Drosophila melanogaster Carbonyl reductase, isoform A (CG11200) [Q7K0F7]

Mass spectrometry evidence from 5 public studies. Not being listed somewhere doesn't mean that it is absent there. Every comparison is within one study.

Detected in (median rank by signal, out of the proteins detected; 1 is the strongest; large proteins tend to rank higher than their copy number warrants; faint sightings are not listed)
- trachea: no. 280 of 700 (1 study)
- head: no. 2200 of 5300 (1 study)
- whole body: no. 2200 of 3100 (1 study)
- S2R+ cells: no. 2700 of 4200 (1 study)

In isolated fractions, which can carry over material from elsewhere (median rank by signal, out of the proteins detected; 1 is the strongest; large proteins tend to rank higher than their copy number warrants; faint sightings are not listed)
- S2 cells, lipid droplets: no. 840 of 4100 (1 study)